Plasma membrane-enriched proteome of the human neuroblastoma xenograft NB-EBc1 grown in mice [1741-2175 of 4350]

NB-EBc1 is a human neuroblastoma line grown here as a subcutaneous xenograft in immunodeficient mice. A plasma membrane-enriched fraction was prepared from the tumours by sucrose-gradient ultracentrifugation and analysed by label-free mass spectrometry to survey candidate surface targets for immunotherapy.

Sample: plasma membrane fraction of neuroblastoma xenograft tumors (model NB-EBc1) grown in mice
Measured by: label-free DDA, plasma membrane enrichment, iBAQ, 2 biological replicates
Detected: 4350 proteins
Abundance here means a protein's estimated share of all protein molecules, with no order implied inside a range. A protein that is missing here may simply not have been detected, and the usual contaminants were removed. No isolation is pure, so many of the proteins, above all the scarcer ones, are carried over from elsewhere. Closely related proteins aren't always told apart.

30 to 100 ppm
gene,usual location
ABCB11,apical cell membrane and recycling endosome membrane
ABCF1,cytoplasm and nucleus
ABHD12,endoplasmic reticulum
ABHD6,late endosome membrane and lysosome
ALDH7A1,cytoplasm and cytosol
ALG9,endoplasmic reticulum
ANK2,cytoplasm and cytoskeleton
ANTXR2,cell membrane and endoplasmic reticulum
AP1G1,Golgi and cytoplasmic vesicle
AP1S1,Golgi and cytoplasmic vesicle membrane
APP,cell membrane and membrane
ARFIP1,Golgi
ARHGEF7,cell junction and focal adhesion
ARMC10,endoplasmic reticulum and mitochondrion
ATP5IF1,mitochondrion
B4GALT4,Golgi and secreted
BAIAP2,cytoplasm and membrane
BROX,nucleus
BZW2,cytoplasm
C1GALT1,membrane
C2CD5,cytoplasmic vesicle membrane and cytoplasm
CAPN6,cytoplasm and perinuclear region
CAPRIN1,cytoplasm and cytoplasmic ribonucleoprotein granule
CAT,peroxisome
CCAR2,nucleus and cytoplasm
CCZ1/CCZ1B,lysosome
CD63,cell membrane and lysosome
CHMP2B,cytoplasm and cytosol
CHMP3,cytoplasm and cytosol
CLCN6,late endosome membrane
CLINT1,cytoplasm and perinuclear region
CMTM7,membrane
COA7,mitochondrion
COPS8,cytoplasm and nucleus
CORO2A,
CPNE8,
CRB2,apical cell membrane and cytoplasm
CTSB,lysosome and melanosome
CYRIB,membrane and mitochondrion
DAAM1,cytoplasm and cytoskeleton
DDX39A,nucleus and cytoplasm
DHRS1,endoplasmic reticulum
DHX15,nucleus and nucleolus
DMAC1,mitochondrion
DNAJC11,mitochondrion
DNAJC7,cytoplasm and nucleus
DPY19L1,endoplasmic reticulum
EIF2A,
EIF3C/EIF3CL,cytoplasm
EIF5,cytoplasm
ELAPOR2,cell membrane
ELAVL4,cytoplasm and perikaryon
EMC10,endoplasmic reticulum and secreted
EML4,cytoplasm and cytoskeleton
ENO3,cytoplasm
EWSR1,nucleus and cytoplasm
EXTL2,endoplasmic reticulum and secreted
FAM8A1,membrane
FBL,nucleus and nucleolus
FKBP1A,cytoplasm and cytosol
FUS,nucleus
FZD2,membrane and cell membrane
GABARAPL2,cytoplasmic vesicle and autophagosome
GBA1,lysosome
GCN1,cytoplasm
GDAP1L1,
GET4,cytoplasm and cytosol
GGT7,membrane
GIPC1,cytoplasm and membrane
GLMP,lysosome
GLT8D1,membrane
GNG11,cell membrane
GOLPH3,Golgi and mitochondrion
GPAA1,endoplasmic reticulum
GPC3,cell membrane
GPS1,cytoplasm and nucleus
GULP1,cytoplasm
HGS,cytoplasm and early endosome membrane
HINT2,mitochondrion
HNRNPF,nucleus and nucleoplasm
HPCAL1,membrane
HUWE1,cytoplasm and nucleus
ICMT,endoplasmic reticulum
ITGA2,membrane
ITGA5,cell membrane and cell junction
ITM2C,lysosome and cell membrane
KIAA0319L,cytoplasmic granule membrane and Golgi
KIAA1549,membrane and cell projection
KIF21A,cytoplasm and cytoskeleton
LANCL2,nucleus and cytoplasm
LIMD2,cytoplasm and nucleus
LRCH4,cell membrane
LUC7L2,nucleus and nucleoplasm
MAP2K6,nucleus and cytoplasm
MAVS,mitochondrion and peroxisome
MCM3,nucleus and chromosome
MEAK7,membrane and cytoplasm
MFSD5,cell membrane
Mgu,cytoplasm and cytosol
MIA2,endoplasmic reticulum
MIX23,
MOSPD2,endoplasmic reticulum
MT-ND1,mitochondrion
MTCH1,mitochondrion
MTCL3,membrane
MYO6,Golgi and nucleus
NAA10,cytoplasm and nucleus
NAMPT,nucleus and cytoplasm
NAPB,membrane
NBAS,cytoplasm and endoplasmic reticulum
NCAPG,nucleus and cytoplasm
NCEH1,cell membrane and microsome
NDRG2,cytoplasm and perinuclear region
NDUFA10,mitochondrion
NDUFB7,mitochondrion
NPDC1,membrane
NTPCR,
NUDT15,
NUP133,nucleus and nuclear pore complex
NUP35,nucleus and nuclear pore complex
NUP88,nucleus and nuclear pore complex
OLA1,cytoplasm and nucleus
OSBPL9,late endosome membrane and Golgi
PDCD5,
PDIA5,endoplasmic reticulum
PEX14,peroxisome
PIN4,nucleus and nucleolus
PLOD1,rough endoplasmic reticulum membrane
PLPP3,cell membrane and basolateral cell membrane
PPA1,cytoplasm
PSMB2,cytoplasm and nucleus
PSMD10,cytoplasm and nucleus
PSMD14,
PTPN11,cytoplasm and nucleus
RAB11A,cell membrane and endosome membrane
RAB33A,cell membrane
RABL3,
RBM3,nucleus and cytoplasm
RCC1,nucleus and chromosome
RHOT1,mitochondrion
RNF7,cytoplasm and nucleus
RNH1,cytoplasm and nucleus
RPA1,nucleus and pml body
RPA2,nucleus and pml body
RRBP1,endoplasmic reticulum
RRM2,cytoplasm and nucleus
S100A16,nucleus and nucleolus
SAR1A,endoplasmic reticulum and Golgi
SDC3,cell membrane
SLC12A9,cell membrane and lysosome
SLC16A10,cell membrane and basolateral cell membrane
SLC18A1,cytoplasmic vesicle and secretory vesicle membrane
SLC19A2,cell membrane
SLC25A15,mitochondrion
SLC35E1,membrane
SLC35G2,cell membrane and cytoplasmic vesicle
SLC39A1,cell membrane and endoplasmic reticulum
SLC39A3,cell membrane and apical cell membrane
SLC41A3,mitochondrion
SLC4A8,apical cell membrane and basolateral cell membrane
SLCO3A1,basolateral cell membrane and apical cell membrane
SMIM20,mitochondrion and secreted
SNAPIN,membrane and cytoplasm
SNRNP200,nucleus
SNX1,endosome membrane and Golgi
SNX6,early endosome and early endosome membrane
SRGAP2,cell membrane and cell projection
SRI,cytoplasm and sarcoplasmic reticulum membrane
SRP68,cytoplasm and nucleus
SSBP1,mitochondrion
STK24,cytoplasm and nucleus
STUB1,cytoplasm and nucleus
STXBP5,cytoplasm and cell membrane
SUMO1,nucleus and cytoplasm
SYPL1,cytoplasmic vesicle membrane and melanosome
SYT11,cytoplasmic vesicle membrane and perikaryon
TDRKH,cytoplasm and mitochondrion
TENM3,cell membrane and cell projection
TGFBR1,cell membrane and cell junction
TIMM22,mitochondrion
TMEM104,membrane
TMEM169,membrane
TMEM68,endoplasmic reticulum
TMOD1,cytoplasm and cytoskeleton
TMOD3,cytoplasm and cytoskeleton
TOR1B,endoplasmic reticulum and nucleus
TOR2A,endoplasmic reticulum
TPM1,cytoplasm and cytoskeleton
TRIAP1,mitochondrion
TSPAN3,membrane
TSPAN7,membrane
TUBG1/TUBG2,cytoplasm and cytoskeleton
TYW1,
UBE2C,
UBL4A,cytoplasm and cytosol
UXS1,Golgi
VEZT,cell membrane and cell projection
VMA12,cytoplasmic vesicle and copi-coated vesicle membrane
VPS26B,cytoplasm and membrane
VPS26C,endosome
VPS37B,late endosome membrane
XK,endoplasmic reticulum
ZNF207,nucleus and chromosome
ZNRF2,endosome membrane and lysosome

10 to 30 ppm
gene name,usual location
AASDHPPT,cytoplasm and cytosol
ABCB7,mitochondrion
ACAD9,mitochondrion
ACOT7,cytoplasm and cytosol
ACSS2,cytoplasm and cytosol
ADD3,cytoplasm and cytoskeleton
AFDN,cell junction and adherens junction
AHNAK,nucleus
AP1AR,Golgi and late endosome
AP3S1,Golgi and cytoplasmic vesicle membrane
ARFGAP1,cytoplasm and Golgi
ARL1,Golgi and membrane
ARMCX1,mitochondrion
ARMCX2,mitochondrion
ARPC3,cytoplasm and cytoskeleton
ATAD3A,mitochondrion
ATOX1,
ATP6V0C,cytoplasmic vesicle and clathrin-coated vesicle membrane
ATP8A1,cytoplasmic vesicle and secretory vesicle
BAG2,
BCAP29,endoplasmic reticulum
BCAT1,cytoplasm
BET1L,Golgi
C1GALT1C1,membrane
C1QL1,secreted
CAMK4,cytoplasm and nucleus
CAPNS1,cytoplasm and cell membrane
CCDC22,endosome and cytoplasm
CCNYL1,cell membrane
CD163,secreted and cell membrane
CDKN2AIPNL,
CEP170,cytoplasm and cytoskeleton
CHD4,nucleus and cytoplasm
CHST14,Golgi
CLCN3,early endosome membrane and late endosome membrane
CNEP1R1,nucleus and cytoplasm
COLEC12,membrane
COMMD1,nucleus and cytoplasm
COMMD4,cytoplasm and nucleus
COPS2,cytoplasm and nucleus
COPS3,cytoplasm and nucleus
CTSC,lysosome
DCHS1,cell membrane
DDB1,cytoplasm and nucleus
DDX17,nucleus and nucleolus
DDX18,nucleus and nucleolus
DENR,cytoplasm
DES,cytoplasm and myofibril
DGAT1,endoplasmic reticulum
DIAPH1,cell membrane and cell projection
DIS3,cytoplasm and nucleus
DLD,mitochondrion and nucleus
DLST,mitochondrion and nucleus
DNAAF5,cytoplasm and dynein axonemal particle
DNM2,cytoplasm and cytoskeleton
DPY30,nucleus and Golgi
DR1,nucleus
DYNLT3,nucleus and cytoplasm
EEF1E1,cytoplasm and cytosol
EIF3H,cytoplasm
EIF4A3,nucleus and cytoplasm
EIF4B,
EIF4G2,
ENAH,cytoplasm and cytoskeleton
EPB41L5,cytoplasm and cell junction
EPB42,cell membrane and cytoplasm
EPHB3,cell membrane and cell projection
ETNK1,cytoplasm
EXOC4,midbody and midbody ring
EXOC7,cytoplasm and cytosol
FAM136A,
FAM98B,nucleus and cytoplasm
FLNB,cytoplasm and cell cortex
G6PD,cytoplasm and cytosol
GAR1,nucleus and nucleolus
GARS1,cytoplasm and cell projection
GFPT1,
GFRA3,cell membrane
GLRX3,cytoplasm and cytosol
GLUD1/GLUD2,mitochondrion and endoplasmic reticulum
GNA14,
GNAS,cytoplasmic vesicle and secretory vesicle
GOLM2,membrane
GORASP2,Golgi and endoplasmic reticulum
GSN,cytoplasm and cytoskeleton
GSPT1,
HARS1,cytoplasm
HGSNAT,lysosome
HK1,mitochondrion and cytoplasm
HSP90AB4P,cytoplasm
HYPK,nucleus and cytoplasm
INPP5A,cell membrane and cell projection
ITFG1,secreted and membrane
LARS1,cytoplasm
LDLR,cell membrane and membrane
LIMS1,cell junction and focal adhesion
LIX1L,
LMF2,endoplasmic reticulum
LPAR1,cell surface and cell membrane
LPCAT2,endoplasmic reticulum and Golgi
LPGAT1,endoplasmic reticulum
LRRC8D,cell membrane and endoplasmic reticulum
LSG1,cytoplasm and endoplasmic reticulum
MAD2L1,nucleus and chromosome
MAGI3,cell membrane and cell junction
MAP4,cytoplasm and cytoskeleton
MAPRE2,cytoplasm and cytoskeleton
MARCHF5,mitochondrion and endoplasmic reticulum
MCAM,membrane
METAP2,cytoplasm
MFN2,mitochondrion
MPDZ,cell membrane and apical cell membrane
MRC2,membrane
MRPL11,mitochondrion
MRPL49,mitochondrion
MRPS17,mitochondrion
MTAP,cytoplasm and nucleus
MTX1,membrane and mitochondrion
MYG1,nucleus and nucleoplasm
NACA,cytoplasm and nucleus
NANS,
NCAPD2,nucleus and cytoplasm
NCS1,Golgi and postsynaptic density
NEK9,cytoplasm and nucleus
NELL2,secreted
NFXL1,membrane
NHERF2,endomembrane system and nucleus
NPC1,late endosome membrane and lysosome
NRBP1,cytoplasm and cell cortex
NRM,nucleus
NT5C3A,cytoplasm and endoplasmic reticulum
NT5DC2,cytoplasm
OGDH,mitochondrion and nucleus
OSBPL11,late endosome membrane and Golgi
OSTF1,cytoplasm
OTULINL,cytoplasm and endoplasmic reticulum
OXA1L,mitochondrion
PAWR,cytoplasm and nucleus
PCM1,cytoplasm and cytoskeleton
PDCL3,cytoplasm and perinuclear region
PDE3A,membrane and cytoplasm
PFKL,cytoplasm
PGM1,cytoplasm
PHPT1,cytoplasm
PICALM,cell membrane and membrane
PLAA,nucleus and cytoplasm
PPP1R9B,cytoplasm and cytoskeleton
PRDX5,mitochondrion and cytoplasm
PRKRA,cytoplasm and perinuclear region
PRMT5,cytoplasm and nucleus
PSAP,lysosome and secreted
PTPA,cytoplasm and nucleus
PTPN23,nucleus and cytoplasm
PYGB,
RAB3GAP2,cytoplasm and endoplasmic reticulum
RAB4B,cell membrane and early endosome membrane
RANGAP1,cytoplasm and nucleus
REEP4,endoplasmic reticulum
RFC4,nucleus
RIC8A,cytoplasm and cell cortex
RMDN3,mitochondrion and cytoplasm
RNF121,endoplasmic reticulum
RPL22L1,
RPS6KA3,nucleus and cytoplasm
RTN4R,cell membrane and membrane raft
RUFY3,cytoplasm and endomembrane system
S100A6,nucleus and cytoplasm
S1PR2,cell membrane
SAE1,nucleus
SCN3B,cell membrane
SEC16A,endoplasmic reticulum and Golgi
SEC23A,cytoplasmic vesicle and copii-coated vesicle membrane
SEZ6,cell membrane
SF3B1,nucleus
SF3B4,nucleus
SF3B6,nucleus
SH3GL1,cytoplasm and early endosome membrane
SLC10A4,cell membrane
SLC23A2,cell membrane
SLC30A6,Golgi
SLC7A2,cell membrane
SMN1,nucleus and gem
SMS,
SNRPF,cytoplasm and cytosol
SNTB2,membrane and cytoplasmic vesicle
SNX12,membrane
SNX2,early endosome membrane and cell projection
SNX27,early endosome membrane and cytoplasm
SNX4,early endosome membrane
SPRED2,cell membrane and cytoplasmic vesicle
SPTA1,cytoplasm and cytoskeleton
SQSTM1,cytoplasmic vesicle and autophagosome
SSRP1,nucleus and nucleolus
STAM,cytoplasm and early endosome membrane
STRN,cytoplasm and membrane
STXBP5L,cytoplasm and cell membrane
SURF1,mitochondrion
SUSD2,cell membrane
SYAP1,cytoplasm and perinuclear region
TALDO1,nucleus and cytoplasm
TAOK1,cytoplasm
TBC1D15,cytoplasm
TFPI2,secreted
TMEM106B,late endosome membrane and lysosome
TMEM50B,endoplasmic reticulum and Golgi
TOMM7,mitochondrion
TOR3A,cytoplasm and endoplasmic reticulum
TPM2,cytoplasm and cytoskeleton
TPPP3,cytoplasm and cytoskeleton
TPST1,Golgi
TRAM1,endoplasmic reticulum
TSFM,mitochondrion
TUBB2A,cytoplasm and cytoskeleton
U2AF1,nucleus
UBE2G1,
UBE2J1,endoplasmic reticulum
UBE2T,nucleus
UBQLN2,cytoplasm and nucleus
UBTF,nucleus and nucleolus
UBXN1,cytoplasm
UBXN8,endoplasmic reticulum
UCK2,
UNC119B,cell projection and cilium
UNC5C,cell membrane and cell surface
USO1,cytoplasm and cytosol
VPS16,late endosome membrane and lysosome
VPS25,cytoplasm and endosome membrane
WDR48,nucleus and cytoplasm
ZDHHC5,cell membrane and synapse
ZDHHC7,Golgi
ZNF512,nucleus